Title: Metabolism of cobalamin associated B (MMAB), Macaca fascicularis [A0A2K5U5Z3]

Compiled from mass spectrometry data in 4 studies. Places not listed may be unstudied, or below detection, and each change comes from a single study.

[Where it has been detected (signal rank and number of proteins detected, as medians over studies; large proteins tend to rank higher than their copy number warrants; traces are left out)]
• sperm	rank 830 of 1500 (1 study)
• liver	rank 2200 of 4300 (1 study)
• spinal cord	rank 2800 of 5200 (1 study)
• cerebral cortex	rank 3300 of 5300 (1 study)

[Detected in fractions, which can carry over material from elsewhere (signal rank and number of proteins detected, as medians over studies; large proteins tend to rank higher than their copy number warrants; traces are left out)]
• cerebral cortex, synaptosomes	rank 1100 of 7900 (1 study)